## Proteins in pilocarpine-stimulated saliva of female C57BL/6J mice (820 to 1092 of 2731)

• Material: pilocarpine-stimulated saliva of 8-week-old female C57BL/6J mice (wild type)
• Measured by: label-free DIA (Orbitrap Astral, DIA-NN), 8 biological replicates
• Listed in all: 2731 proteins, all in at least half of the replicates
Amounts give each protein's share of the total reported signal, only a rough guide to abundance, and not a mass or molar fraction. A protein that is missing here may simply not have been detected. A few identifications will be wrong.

| gene | description | share (ppm) | seen in |
| --- | --- | --- | --- |
| Copb2 | Coatomer subunit beta' | 45 | 8/8 |
| Tom1 | Target of Myb1 membrane trafficking protein | 45 | 8/8 |
| Rpl3 | Large ribosomal subunit protein uL3 | 45 | 8/8 |
| Rpl35a | Large ribosomal subunit protein eL33 | 45 | 8/8 |
| Gsta3 | Glutathione S-transferase A3 | 45 | 8/8 |
| Rpl24 | Large ribosomal subunit protein eL24 | 44 | 8/8 |
| Nars1 | Asparagine--tRNA ligase, cytoplasmic | 44 | 8/8 |
| Gpt | Alanine aminotransferase 1 | 44 | 8/8 |
| Hopx | Homeodomain-only protein | 44 | 8/8 |
| Dpysl2 | Dihydropyrimidinase-related protein 2 | 44 | 8/8 |
| Serpina1e | Alpha-1-antitrypsin 1-5 | 44 | 8/8 |
| Cd109 | CD109 antigen | 44 | 8/8 |
| Rcn1 | Reticulocalbin-1 | 44 | 8/8 |
| Rab2a | Ras-related protein Rab-2A | 44 | 8/8 |
| Itprid2 | Protein ITPRID2 | 44 | 4/8 |
| Acadl | Long-chain specific acyl-CoA dehydrogenase, mitochondrial | 44 | 8/8 |
| Dnajc3 | DnaJ homolog subfamily C member 3 | 44 | 8/8 |
| Cox4i1 | Cytochrome c oxidase subunit 4 isoform 1, mitochondrial | 43 | 8/8 |
| F13a1 | Coagulation factor XIII A chain | 43 | 8/8 |
| Kars1 | Lysine--tRNA ligase | 43 | 8/8 |
| Rpl4 | Large ribosomal subunit protein uL4 | 43 | 8/8 |
| Rtn4 | Reticulon-4 | 43 | 8/8 |
| Krt85 | Keratin, type II cuticular Hb5 | 43 | 8/8 |
| Arl8b | ADP-ribosylation factor-like protein 8B | 43 | 8/8 |
| Bpifb6 | BPI fold-containing family B member 6 | 43 | 8/8 |
| Serping1 | Plasma protease C1 inhibitor | 43 | 8/8 |
| Rpl18a | Large ribosomal subunit protein eL20 | 43 | 8/8 |
| Slc25a4 | ADP/ATP translocase 1 | 43 | 8/8 |
| Pmm2 | Phosphomannomutase 2 | 43 | 8/8 |
| Creg1 | Protein CREG1 | 42 | 8/8 |
| Psmd3 | 26S proteasome non-ATPase regulatory subunit 3 | 42 | 8/8 |
| Txnrd1 | Thioredoxin reductase 1, cytoplasmic | 42 | 8/8 |
| Rpl9 | Large ribosomal subunit protein uL6 | 42 | 8/8 |
| Cfd | Complement factor D | 42 | 8/8 |
| Snx2 | Sorting nexin-2 | 42 | 8/8 |
| Ugp2 | UTP--glucose-1-phosphate uridylyltransferase | 42 | 8/8 |
| Sfpq | Splicing factor, proline- and glutamine-rich | 42 | 8/8 |
| Cct7 | T-complex protein 1 subunit eta | 42 | 8/8 |
| Ncf2 | Neutrophil cytosol factor 2 | 42 | 8/8 |
| Hdgf | Hepatoma-derived growth factor | 42 | 8/8 |
| Psmc2 | 26S proteasome regulatory subunit 7 | 42 | 8/8 |
| Rpn1 | Dolichyl-diphosphooligosaccharide--protein glycosyltransferase subunit 1 | 42 | 8/8 |
| Ykt6 | Synaptobrevin homolog YKT6 | 41 | 8/8 |
| Ctsc | Dipeptidyl peptidase 1 | 41 | 8/8 |
| Rpl10 | Large ribosomal subunit protein uL16 | 41 | 8/8 |
| Atp6v0d1 | V-type proton ATPase subunit d 1 | 41 | 8/8 |
| Crip2 | Cysteine-rich protein 2 | 41 | 8/8 |
| Ftl1 | Ferritin light chain 1 | 41 | 8/8 |
| Tbca | Tubulin-specific chaperone A | 41 | 8/8 |
| Rpn2 | Dolichyl-diphosphooligosaccharide--protein glycosyltransferase subunit 2 | 41 | 8/8 |
| Tatdn1 | Deoxyribonuclease TATDN1 | 41 | 7/8 |
| Orm1 | Alpha-1-acid glycoprotein 1 | 41 | 8/8 |
| Rab18 | Ras-related protein Rab-18 | 41 | 8/8 |
| Cib1 | Calcium and integrin-binding protein 1 | 41 | 7/8 |
| Map2k1 | Dual specificity mitogen-activated protein kinase kinase 1 | 40 | 8/8 |
| Ostf1 | Osteoclast-stimulating factor 1 | 40 | 8/8 |
| Rab25 | Ras-related protein Rab-25 | 40 | 8/8 |
| Naa15 | N-alpha-acetyltransferase 15, NatA auxiliary subunit | 40 | 8/8 |
| Hnrnpf | Heterogeneous nuclear ribonucleoprotein F | 40 | 8/8 |
| Snd1 | Staphylococcal nuclease domain-containing protein 1 | 40 | 8/8 |
| Rars1 | Arginine--tRNA ligase, cytoplasmic | 40 | 8/8 |
| Bzw1 | eIF5-mimic protein 2 | 40 | 8/8 |
| Ehd1 | EH domain-containing protein 1 | 40 | 8/8 |
| Lasp1 | LIM and SH3 domain protein 1 | 40 | 8/8 |
| Etfb | Electron transfer flavoprotein subunit beta | 40 | 8/8 |
| Pi4ka | Phosphatidylinositol 4-kinase alpha | 40 | 6/8 |
| Stfa1 | Stefin-1 | 39 | 8/8 |
| Pon1 | Serum paraoxonase/arylesterase 1 | 39 | 8/8 |
| Casp14 | Caspase-14 | 39 | 8/8 |
| Acad9 | Complex I assembly factor ACAD9, mitochondrial | 39 | 8/8 |
| Psme2 | Proteasome activator complex subunit 2 | 39 | 8/8 |
| Cyc1 | Cytochrome c1, heme protein, mitochondrial | 39 | 8/8 |
| Cyrib | CYFIP-related Rac1 interactor B | 39 | 8/8 |
| Canx | Calnexin | 39 | 8/8 |
| Il1rn | Interleukin-1 receptor antagonist protein | 39 | 8/8 |
| Manba | Beta-mannosidase | 38 | 8/8 |
| Nudc | Nuclear migration protein nudC | 38 | 8/8 |
| Cdk13 | Cyclin-dependent kinase 13 | 38 | 8/8 |
| Por | NADPH--cytochrome P450 reductase | 38 | 8/8 |
| Aloxe3 | Hydroperoxide isomerase ALOXE3 | 38 | 8/8 |
| Grb2 | Growth factor receptor-bound protein 2 | 38 | 8/8 |
| Ak2 | Adenylate kinase 2, mitochondrial | 38 | 8/8 |
| Arl1 | ADP-ribosylation factor-like protein 1 | 38 | 8/8 |
| Rad50 | DNA repair protein RAD50 | 38 | 6/8 |
| Capns1 | Calpain small subunit 1 | 38 | 8/8 |
| Strap | Serine-threonine kinase receptor-associated protein | 38 | 8/8 |
| Nt5c3a | Cytosolic 5'-nucleotidase 3A | 38 | 8/8 |
| Rps5 | Small ribosomal subunit protein uS7 | 38 | 8/8 |
| Gstm5 | Glutathione S-transferase Mu 5 | 37 | 8/8 |
| Khdrbs1 | KH domain-containing, RNA-binding, signal transduction-associated protein 1 | 37 | 7/8 |
| Mab21l4 | Protein mab-21-like 4 | 37 | 8/8 |
| Serpina3n | Serine protease inhibitor A3N | 37 | 8/8 |
| Eif3b | Eukaryotic translation initiation factor 3 subunit B | 37 | 8/8 |
| Lum | Lumican | 37 | 8/8 |
| Aco1 | Cytoplasmic aconitate hydratase | 37 | 8/8 |
| Tmed9 | Transmembrane emp24 domain-containing protein 9 | 37 | 8/8 |
| Apoa2 | Apolipoprotein A-II | 37 | 8/8 |
| Dnase2 | Deoxyribonuclease-2-alpha | 37 | 8/8 |
| Ppp1ca | Serine/threonine-protein phosphatase PP1-alpha catalytic subunit | 37 | 8/8 |
| Dnase1l2 | Deoxyribonuclease-1-like 2 | 37 | 8/8 |
| Lbr | Delta(14)-sterol reductase LBR | 37 | 8/8 |
| Qdpr | Dihydropteridine reductase | 37 | 8/8 |
| Txnl1 | Thioredoxin-like protein 1 | 37 | 8/8 |
| Prkcsh | Glucosidase 2 subunit beta | 37 | 8/8 |
| Lamp1 | Lysosome-associated membrane glycoprotein 1 | 37 | 8/8 |
| Dnajb11 | DnaJ homolog subfamily B member 11 | 36 | 8/8 |
| Uggt1 | UDP-glucose:glycoprotein glucosyltransferase 1 | 36 | 8/8 |
| Rpl29 | Large ribosomal subunit protein eL29 | 36 | 8/8 |
| Ewsr1 | RNA-binding protein EWS | 36 | 8/8 |
| Npc1 | NPC intracellular cholesterol transporter 1 | 36 | 6/8 |
| Rps28 | Small ribosomal subunit protein eS28 | 36 | 8/8 |
| Cox7c | Cytochrome c oxidase subunit 7C, mitochondrial | 36 | 8/8 |
| Ube2i | SUMO-conjugating enzyme UBC9 | 36 | 8/8 |
| Psmd6 | 26S proteasome non-ATPase regulatory subunit 6 | 36 | 8/8 |
| Ckap4 | Cytoskeleton-associated protein 4 | 36 | 8/8 |
| Psmc1 | 26S proteasome regulatory subunit 4 | 36 | 8/8 |
| Chmp4b | Charged multivesicular body protein 4b | 36 | 8/8 |
| Ddah1 | N(G),N(G)-dimethylarginine dimethylaminohydrolase 1 | 36 | 6/8 |
| Msra | Mitochondrial peptide methionine sulfoxide reductase | 36 | 8/8 |
| Pepd | Xaa-Pro dipeptidase | 36 | 8/8 |
| Rnaset2a/Rnaset2b | Ribonuclease T2-A | 36 | 8/8 |
| Rexo2 | Oligoribonuclease, mitochondrial | 36 | 8/8 |
| Lmnb1 | Lamin-B1 | 36 | 8/8 |
| Ugt1a6 | UDP-glucuronosyltransferase 1A6 | 36 | 8/8 |
| Pafah1b3 | Platelet-activating factor acetylhydrolase IB subunit alpha1 | 36 | 8/8 |
| Rtn3 | Reticulon-3 | 36 | 8/8 |
| Rpl23a | Large ribosomal subunit protein uL23 | 35 | 8/8 |
| Tuba8 | Tubulin alpha-8 chain | 35 | 8/8 |
| Uso1 | General vesicular transport factor p115 | 35 | 8/8 |
| Rdx | Radixin | 35 | 8/8 |
| Lypla1 | Acyl-protein thioesterase 1 | 35 | 8/8 |
| Qars1 | Glutamine--tRNA ligase | 35 | 8/8 |
| Naxe | NAD(P)H-hydrate epimerase | 35 | 8/8 |
| Ifnar2 | Interferon alpha/beta receptor 2 | 35 | 8/8 |
| Atp1a1 | Sodium/potassium-transporting ATPase subunit alpha-1 | 35 | 8/8 |
| Xpo1 | Exportin-1 | 35 | 8/8 |
| Tmed10 | Transmembrane emp24 domain-containing protein 10 | 35 | 8/8 |
| Yars1 | Tyrosine--tRNA ligase, cytoplasmic | 35 | 8/8 |
| Eif4h | Eukaryotic translation initiation factor 4H | 35 | 8/8 |
| Anxa11 | Annexin A11 | 35 | 8/8 |
| Lsm3 | U6 snRNA-associated Sm-like protein LSm3 | 35 | 8/8 |
| Syncrip | Heterogeneous nuclear ribonucleoprotein Q | 35 | 8/8 |
| Asl | Argininosuccinate lyase | 35 | 8/8 |
| Lap3 | Cytosol aminopeptidase | 35 | 8/8 |
| Scrib | Protein scribble homolog | 34 | 7/8 |
| Rpl17 | Large ribosomal subunit protein uL22 | 34 | 8/8 |
| Asah1 | Acid ceramidase | 34 | 8/8 |
| Tuft1 | Tuftelin | 34 | 8/8 |
| Memo1 | Protein MEMO1 | 34 | 8/8 |
| Pcbp2 | Poly(rC)-binding protein 2 | 34 | 8/8 |
| Nit2 | Omega-amidase NIT2 | 34 | 8/8 |
| Cxcl5 | C-X-C motif chemokine 5 | 34 | 8/8 |
| Cryl1 | Lambda-crystallin homolog | 34 | 8/8 |
| Ube2l3 | Ubiquitin-conjugating enzyme E2 L3 | 34 | 8/8 |
| Prpf19 | Pre-mRNA-processing factor 19 | 33 | 8/8 |
| Krt12 | Keratin, type I cytoskeletal 12 | 33 | 8/8 |
| Atp5f1d | ATP synthase F(1) complex subunit delta, mitochondrial | 33 | 8/8 |
| Serpina3m | Serine protease inhibitor A3M | 33 | 8/8 |
| Tpp1 | Tripeptidyl-peptidase 1 | 33 | 8/8 |
| Mfge8 | Lactadherin | 33 | 8/8 |
| Sypl1 | Synaptophysin-like protein 1 | 33 | 8/8 |
| Erp29 | Endoplasmic reticulum resident protein 29 | 33 | 8/8 |
| Snrpd3 | Small nuclear ribonucleoprotein Sm D3 | 33 | 8/8 |
| Pdlim1 | PDZ and LIM domain protein 1 | 33 | 8/8 |
| Ddost | Dolichyl-diphosphooligosaccharide--protein glycosyltransferase 48 kDa subunit | 33 | 8/8 |
| Myo6 | Unconventional myosin-VI | 33 | 8/8 |
| Rpl36 | Large ribosomal subunit protein eL36 | 33 | 8/8 |
| Endod1 | Endonuclease domain-containing 1 protein | 33 | 8/8 |
| Slc44a4 | Choline transporter-like protein 4 | 33 | 8/8 |
| Yod1 | Ubiquitin thioesterase OTU1 | 33 | 8/8 |
| Atp5po | ATP synthase peripheral stalk subunit OSCP, mitochondrial | 33 | 8/8 |
| Pdxk | Pyridoxal kinase | 33 | 8/8 |
| Col1a1 | Collagen alpha-1(I) chain | 32 | 8/8 |
| Arpc5l | Actin-related protein 2/3 complex subunit 5-like protein | 32 | 8/8 |
| Prss8 | Prostasin | 32 | 8/8 |
| Ace2 | Angiotensin-converting enzyme 2 | 32 | 8/8 |
| Rab27a | Ras-related protein Rab-27A | 32 | 8/8 |
| Lbp | Lipopolysaccharide-binding protein | 32 | 8/8 |
| Cbr1 | Carbonyl reductase [NADPH] 1 | 32 | 8/8 |
| Strip1 | Striatin-interacting protein 1 | 32 | 7/8 |
| Cse1l | Exportin-2 | 32 | 8/8 |
| Tmpo | Lamina-associated polypeptide 2, isoforms beta/delta/epsilon/gamma | 32 | 8/8 |
| Capza1 | F-actin-capping protein subunit alpha-1 | 32 | 8/8 |
| Hyou1 | Hypoxia up-regulated protein 1 | 32 | 8/8 |
| Lifr | Leukemia inhibitory factor receptor | 32 | 8/8 |
| Arhgap1 | Rho GTPase-activating protein 1 | 31 | 8/8 |
| Cpne3 | Copine-3 | 31 | 8/8 |
| Psmc4 | 26S proteasome regulatory subunit 6B | 31 | 8/8 |
| U2surp | U2 snRNP-associated SURP motif-containing protein | 31 | 7/8 |
| Smpdl3b | Acid sphingomyelinase-like phosphodiesterase 3b | 31 | 8/8 |
| Klk11 | Kallikrein-11 | 31 | 8/8 |
| Dsc3 | Desmocollin-3 | 31 | 8/8 |
| Srsf2 | Serine/arginine-rich splicing factor 2 | 31 | 8/8 |
| Egfr | Epidermal growth factor receptor | 31 | 8/8 |
| Ighg1 | Ig gamma-1 chain C region secreted form | 31 | 8/8 |
| Erap1 | Endoplasmic reticulum aminopeptidase 1 | 31 | 8/8 |
| Padi4 | Protein-arginine deiminase type-4 | 31 | 8/8 |
| Purb | Transcriptional regulator protein Pur-beta | 31 | 8/8 |
| Ube2k | Ubiquitin-conjugating enzyme E2 K | 31 | 8/8 |
| Krt9 | Keratin, type I cytoskeletal 9 | 31 | 7/8 |
| Snrpd1 | Small nuclear ribonucleoprotein Sm D1 | 31 | 8/8 |
| Ap2m1 | AP-2 complex subunit mu | 31 | 8/8 |
| Iqgap2 | Ras GTPase-activating-like protein IQGAP2 | 31 | 8/8 |
| Apeh | Acylamino-acid-releasing enzyme | 31 | 8/8 |
| Manf | Mesencephalic astrocyte-derived neurotrophic factor | 31 | 8/8 |
| Wasf2 | Actin-binding protein WASF2 | 31 | 8/8 |
| Ptprf | Receptor-type tyrosine-protein phosphatase F | 30 | 8/8 |
| Alox12 | Polyunsaturated fatty acid lipoxygenase ALOX12 | 30 | 8/8 |
| Flnb | Filamin-B | 30 | 8/8 |
| Glud1 | Glutamate dehydrogenase 1, mitochondrial | 30 | 8/8 |
| Napa | Alpha-soluble NSF attachment protein | 30 | 8/8 |
| Psmd1 | 26S proteasome non-ATPase regulatory subunit 1 | 30 | 8/8 |
| Arf6 | ADP-ribosylation factor 6 | 30 | 8/8 |
| Ranbp1 | Ran-specific GTPase-activating protein | 30 | 8/8 |
| Pttg1ip | Pituitary tumor-transforming gene 1 protein-interacting protein | 30 | 8/8 |
| Ddb1 | DNA damage-binding protein 1 | 30 | 8/8 |
| Smc1a | Structural maintenance of chromosomes protein 1A | 30 | 8/8 |
| Ephx1 | Epoxide hydrolase 1 | 30 | 8/8 |
| Aars1 | Alanine--tRNA ligase, cytoplasmic | 30 | 8/8 |
| Mapk14 | Mitogen-activated protein kinase 14 | 30 | 8/8 |
| Pdlim5 | PDZ and LIM domain protein 5 | 30 | 8/8 |
| Srsf6 | Serine/arginine-rich splicing factor 6 | 29 | 8/8 |
| Gk | Glycerol kinase | 29 | 8/8 |
| Lgals1 | Galectin-1 | 29 | 8/8 |
| Eif3i | Eukaryotic translation initiation factor 3 subunit I | 29 | 8/8 |
| Pak2 | Serine/threonine-protein kinase PAK 2 | 29 | 8/8 |
| Rab27b | Ras-related protein Rab-27B | 29 | 8/8 |
| Mapk1 | Mitogen-activated protein kinase 1 | 29 | 8/8 |
| Pfkl | ATP-dependent 6-phosphofructokinase, liver type | 29 | 8/8 |
| Urah | 5-hydroxyisourate hydrolase | 29 | 8/8 |
| Srsf1 | Serine/arginine-rich splicing factor 1 | 29 | 8/8 |
| Was | Actin nucleation-promoting factor WAS | 29 | 6/8 |
| Ptpn6 | Tyrosine-protein phosphatase non-receptor type 6 | 29 | 8/8 |
| Pcolce | Procollagen C-endopeptidase enhancer 1 | 29 | 8/8 |
| Vwa5a | von Willebrand factor A domain-containing protein 5A | 29 | 8/8 |
| Adsl | Adenylosuccinate lyase | 29 | 8/8 |
| Marcks | Myristoylated alanine-rich C-kinase substrate | 29 | 8/8 |
| Ebp | 3-beta-hydroxysteroid-Delta(8),Delta(7)-isomerase | 29 | 8/8 |
| Anp32b | Acidic leucine-rich nuclear phosphoprotein 32 family member B | 29 | 8/8 |
| Rbbp4 | Histone-binding protein RBBP4 | 29 | 8/8 |
| Lamb2 | Laminin subunit beta-2 | 29 | 7/8 |
| Cd44 | CD44 antigen | 29 | 8/8 |
| Cyb5a | Cytochrome b5 | 29 | 8/8 |
| Septin5 | Septin-5 | 28 | 8/8 |
| Atp6v1g1 | V-type proton ATPase subunit G 1 | 28 | 8/8 |
| Arcn1 | Coatomer subunit delta | 28 | 8/8 |
| Cops6 | COP9 signalosome complex subunit 6 | 28 | 8/8 |
| Hnrnpl | Heterogeneous nuclear ribonucleoprotein L | 28 | 8/8 |
| Ufc1 | Ubiquitin-fold modifier-conjugating enzyme 1 | 28 | 8/8 |
| Dnm2 | Dynamin-2 | 28 | 8/8 |
| Enpp3 | Ectonucleotide pyrophosphatase/phosphodiesterase family member 3 | 28 | 8/8 |
| Gnaq | Guanine nucleotide-binding protein G(q) subunit alpha | 28 | 8/8 |
| Ptpa | Serine/threonine-protein phosphatase 2A activator | 28 | 8/8 |
| Tm9sf4 | Transmembrane 9 superfamily member 4 | 28 | 8/8 |
| Prkar2a | cAMP-dependent protein kinase type II-alpha regulatory subunit | 28 | 8/8 |
| Lrrc20 | Leucine-rich repeat-containing protein 20 | 28 | 8/8 |
| Psmb9 | Proteasome subunit beta type-9 | 28 | 8/8 |
| Timp2 | Metalloproteinase inhibitor 2 | 28 | 8/8 |
| Cacybp | Calcyclin-binding protein | 28 | 8/8 |
| Sdr9c7 | Short-chain dehydrogenase/reductase family 9C member 7 | 28 | 8/8 |
| Rpl28 | Large ribosomal subunit protein eL28 | 28 | 8/8 |
| Ap2s1 | AP-2 complex subunit sigma | 28 | 8/8 |
| Etfa | Electron transfer flavoprotein subunit alpha, mitochondrial | 28 | 8/8 |
| Stmn1 | Stathmin | 28 | 8/8 |
| Adipoq | Adiponectin | 27 | 8/8 |
| Prom1 | Prominin-1 | 27 | 8/8 |
| Ndrg2 | Protein NDRG2 | 27 | 8/8 |
| Aacs | Acetoacetyl-CoA synthetase | 27 | 8/8 |
| Lars1 | Leucine--tRNA ligase, cytoplasmic | 27 | 8/8 |
| Pycr3 | Pyrroline-5-carboxylate reductase 3 | 27 | 8/8 |
| Ptbp3 | Polypyrimidine tract-binding protein 3 | 27 | 8/8 |
| Cul4b | Cullin-4B | 27 | 8/8 |
| Aldh1a1 | Aldehyde dehydrogenase 1A1 | 27 | 8/8 |